## Peptidyl-prolyl cis-trans isomerase (CPR1) in Saccharomyces cerevisiae [P14832]

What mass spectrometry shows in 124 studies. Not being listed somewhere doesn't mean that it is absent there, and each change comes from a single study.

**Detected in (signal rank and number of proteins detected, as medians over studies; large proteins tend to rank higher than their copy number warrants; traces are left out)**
* colonies; no. 35 of 2500 (1 study)
* cultured cells; no. 75 of 2700 (98 studies, middle half 38 to 120)
* meiotic cells; no. 110 of 2600 (1 study)
* yeast bread (Triticum aestivum with Saccharomyces cerevisiae); no. 84 of 1400 (1 study)

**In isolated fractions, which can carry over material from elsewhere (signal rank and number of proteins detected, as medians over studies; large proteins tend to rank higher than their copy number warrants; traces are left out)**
* cultured cells, soluble fraction; no. 70 of 2200 (4 studies, 47 to 220)
* cultured cells, vacuoles; no. 60 of 1600 (4 studies, 38 to 160)
* cultured cells, cytosol; no. 89 of 2600 (1 study)
* cultured cells, 12,000 g pellet; no. 160 of 3600 (1 study)
* cultured cells, 6,000 g pellet; no. 180 of 4000 (1 study)
* cultured cells, monosome fraction F1; no. 92 of 1000 (1 study)
* cultured cells, 24,000 g pellet; no. 180 of 3400 (1 study)
* cultured cells, 3,000 g pellet; no. 200 of 3900 (1 study)
* cultured cells, 1,000 g pellet; no. 200 of 3900 (1 study)
* cultured cells, mitochondria; no. 180 of 2700 (6 studies, 130 to 640)
* cultured cells, polysome fraction F2 (disomes); no. 110 of 920 (1 study)
* cultured cells, polysome fraction F3; no. 140 of 840 (1 study)
* cultured cells, 78,000 g pellet; no. 290 of 2800 (1 study)
* cultured cells, polysome fraction F4; no. 160 of 810 (1 study)
* cultured cells, heavy polysome fraction F5; no. 150 of 680 (1 study)
* cultured cells, nucleus; no. 410 of 3400 (2 studies, 92 to 740)
* cultured cells, chromatin; no. 530 of 4300 (2 studies, 230 to 820)
* cultured cells, insoluble fraction; no. 640 of 3000 (2 studies, 380 to 920)

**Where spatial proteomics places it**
* cytosol; yeast cells

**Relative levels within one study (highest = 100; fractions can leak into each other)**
* fractions of cultured cells: whole 100, carbonate-washed membranes 38, crude membranes 31, ER membranes, Rtn1 immunoisolation 17
* fractions of cultured cells: 30 kDa filter retentate 100, 50 kDa filter retentate 45, 100 kDa filter retentate 25
* fractions of cultured cells: cytosol 100, 3,000 g pellet 33, 1,000 g pellet 30, 6,000 g pellet 27, down to 78,000 g pellet 11

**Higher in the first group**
* wild-type Saccharomyces cerevisiae cells grown in SCD medium; tunicamycin (4 h) vs untreated: 1.5× (n=4)
* Saccharomyces cerevisiae chemostat cultures at dilution rate 0.2 per hour; nitrogen limitation (C/N 50) vs carbon limitation: 1.5× (n=2)
* Saccharomyces cerevisiae cells grown on synthetic minimal glucose medium for 24 h; PMR1 deletion vs wild type: 1.4× (n=3)
* Saccharomyces cerevisiae BY4741 cells grown in YPD; 41°C for 4 h vs 25°C, in wild-type: 3× (n=3)
* Saccharomyces cerevisiae BY4741 cells grown in YPD; tif51A-3 eIF5A mutant vs wild-type, both at 25°C: 3× (n=3)
* whole-cell homogenate of Saccharomyces cerevisiae (strain SSY122) cells grown in SCD medium; 8 mM DTT (2 h) vs untreated: 1.5× (n=3)
* whole-cell homogenate of Saccharomyces cerevisiae (strain SSY122) cells grown in SCD medium; 2 ug/ml tunicamycin (3 h) vs untreated: 1.6× (n=3)
* haploid Saccharomyces cerevisiae cells grown in SCD medium; prior heat shock vs no heat shock, 1 h glucose starvation: 1.9× (n=4)

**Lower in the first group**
* BY4741 yeast cells; NatB catalytic subunit (naa20) knockout vs wild type, both in synthetic complete medium at 30 °C: 1.7× (n=4)
* Saccharomyces cerevisiae anchor-away strain cells; Hsf1 depletion with Msn2/Msn4 deletion vs control strain, at 37 °C for 30 min: 1.6× (n=3)
* Saccharomyces cerevisiae cells; 2 h recovery vs YPE growth, wild type: 1.6× (n=3)
* Saccharomyces cerevisiae cells; ethanol vs glucose as carbon source, wild type: 2× (n=4)

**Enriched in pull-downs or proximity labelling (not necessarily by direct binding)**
* anti-HA pull-downs from Saccharomyces cerevisiae cell lysates; HA-PUB1 mutant N pull-down vs background control pull-down: 4.8× (n=5)
* pull-downs with peptide-coupled SulfoLink beads from cytosolic fractions of Saccharomyces cerevisiae grown on glycerol medium; Tom6 wild-type trap-peptide pull-down vs cysteine-blocked control beads: 4× (n=3)
* pull-downs with peptide-coupled SulfoLink beads from cytosolic fractions of Saccharomyces cerevisiae grown on glycerol medium; Tom6 Pfa trap-peptide pull-down vs cysteine-blocked control beads: 4.7× (n=3)
* streptavidin pull-downs of biotinylated proteins from isolated mitochondria of Saccharomyces cerevisiae; intermembrane space APEX vs no APEX, wild type: quantified only in WT IMS-APEX (n=4)

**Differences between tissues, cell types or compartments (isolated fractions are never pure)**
* high-speed sedimentation fractions of cross-linked lysate of Saccharomyces cerevisiae cells expressing Myc-tagged Tpk3; pellet vs supernatant fraction, unstressed: 28× lower (n=3)
* Saccharomyces cerevisiae cells expressing Elo3 bait grown in SCD complete medium; Elo3-isolated ER membranes vs whole cell lysate: 3.5× lower (n=3)
* Saccharomyces cerevisiae cells expressing Rtn1 bait grown in SCD complete medium; Rtn1-isolated ER membranes vs whole cell lysate: 2.1× lower (n=3)

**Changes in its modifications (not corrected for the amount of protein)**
* S142 phosphorylation (P14832): Saccharomyces cerevisiae cells grown in SD medium; 8 days of starvation vs exponential growth, both untreated: quantified only in day 8 untreated (n=3)
* S142 phosphorylation (P14832): Saccharomyces cerevisiae cells grown in SD medium; heat shock vs exponential growth, both untreated: quantified only in heat shock untreated (n=3)
* S145 phosphorylation (P14832): Saccharomyces cerevisiae cells grown in SD medium; heat shock vs exponential growth, both untreated: 2.4× higher (n=3)
* S147 phosphorylation (P14832): Saccharomyces cerevisiae cells grown in SD medium; 8 days of starvation vs exponential growth, both untreated: quantified only in day 8 untreated (n=3)
* S49 phosphorylation (P14832): Saccharomyces cerevisiae wild-type cells grown in synthetic dextrose complete medium; nitrogen starvation vs exponential growth, wild type: 1.9× lower (n=6)
* S49 phosphorylation (P14832): Saccharomyces cerevisiae BY4741 cells; starvation vs exponential growth: 3× higher (n=2)
* S75 phosphorylation (P14832): Saccharomyces cerevisiae cells grown in SD medium; 8 days of starvation vs exponential growth, both untreated: quantified only in day 8 untreated (n=3)
* T150 phosphorylation (P14832): Saccharomyces cerevisiae wild-type cells grown in synthetic dextrose complete medium; nitrogen starvation vs exponential growth, wild type: 1.7× higher (n=6)